serpinf2b (Serpin peptidase inhibitor, clade F (alpha-2 antiplasmin, pigment epithelium-derived factor), member 2b), Danio rerio

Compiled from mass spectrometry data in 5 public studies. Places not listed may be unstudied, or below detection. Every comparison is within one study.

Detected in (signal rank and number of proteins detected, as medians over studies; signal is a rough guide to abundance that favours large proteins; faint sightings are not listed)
eye | no. 820 of 2700 (1 study)
liver | no. 2200 of 5200 (1 study)
larval trunk | no. 2500 of 5700 (1 study)
atrium | no. 2600 of 5300 (1 study)
larva | no. 2800 of 6000 (1 study)
ventricle | no. 3000 of 5000 (1 study)